Title: Cer 42:3;O2

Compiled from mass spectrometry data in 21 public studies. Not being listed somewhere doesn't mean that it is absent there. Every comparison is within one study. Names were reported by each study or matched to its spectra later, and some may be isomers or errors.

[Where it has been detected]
- blood plasma (Homo sapiens)	4 studies
- blood plasma (Mus musculus)	2 studies
- liver (Mus musculus)	2 studies
- blood plasma (Rattus norvegicus)	2 studies
- skeletal muscle (Danio rerio)	1 study
- subcutaneous adipose tissue (Homo sapiens)	1 study
- visceral adipose tissue (Homo sapiens)	1 study
- 22Rv1 cells (Homo sapiens)	1 study
- BE(2) cells (Homo sapiens)	1 study
- CHLA-122 cells (Homo sapiens)	1 study
- CHLA-15 cells (Homo sapiens)	1 study
- umbilical cord blood plasma (Homo sapiens)	1 study
- cord blood plasma (Homo sapiens)	1 study
- A375 cells (Homo sapiens)	1 study
- frontal cortex (Homo sapiens)	1 study
- feces (Mus musculus)	1 study
- heart (Mus musculus)	1 study
- cerebral cortex (Mus musculus)	1 study
- blood serum (Rattus norvegicus)	1 study
- hippocampus (Rattus norvegicus)	1 study
- heart (Rattus norvegicus)	1 study
- kidney (Rattus norvegicus)	1 study
- lung (Rattus norvegicus)	1 study
- liver (Rattus norvegicus)	1 study
- optic tectum (Xenopus laevis)	1 study

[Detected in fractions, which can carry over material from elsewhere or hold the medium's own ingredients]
- frontal cortex, extracellular vesicles (Homo sapiens)	1 study
- endothelial cells, extracellular vesicles (Mus musculus)	1 study

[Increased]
- db/db diabetic vs db/m control, both at night (ZT17) [EDTA blood plasma of 10-month-old male db/db mice vs EDTA blood plasma of 10-month-old male db/m mice]: 2.7x (n=3)
- CHCHD10 S55L mutant vs wild type, both on control diet [heart of 75-day-old mice]: 2.1x (n=8)
- obese vs lean, subcutaneous depot [subcutaneous white adipose tissue pools from humans]: 2.9x (n=3)
- obese vs lean, visceral depot [visceral white adipose tissue pools from humans]: 3x (n=3)
- 8 weeks of endurance training vs sedentary control [white adipose tissue of adult male F344 rats]: 2.3x (n=5)

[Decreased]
- high-fat diet vs low-fat control diet, before meal [blood plasma of rats fed a high-fat diet vs blood plasma of rats fed a low-fat control diet]: 2.2x (n=10)
- high-fat diet vs low-fat control diet, after meal [blood plasma of rats fed a high-fat diet vs blood plasma of rats fed a low-fat control diet]: 1.9x (n=10)